PF3D7_1211800, Polyubiquitin, Plasmodium falciparum

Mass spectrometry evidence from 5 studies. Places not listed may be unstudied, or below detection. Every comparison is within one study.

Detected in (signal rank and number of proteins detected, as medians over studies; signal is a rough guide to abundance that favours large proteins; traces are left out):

stage V gametocytes [no. 40 of 2300 (1 study)]
cultured cells (Plasmodium falciparum with Homo sapiens) [no. 82 of 2500 (1 study)]
asexual blood stage (Plasmodium falciparum with Homo sapiens) [no. 260 of 5900 (1 study)]
gametocytes [no. 2900 of 4700 (1 study)]

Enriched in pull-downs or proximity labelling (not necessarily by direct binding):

PhIL1-BirA-GFP with biotin vs wild-type 3D7 with biotin [streptavidin pull-downs from Plasmodium falciparum PfPhIL1-BirA-GFP blood-stage parasites vs streptavidin pull-downs from Plasmodium falciparum 3D7 blood-stage parasites]: 2.8x (n=2)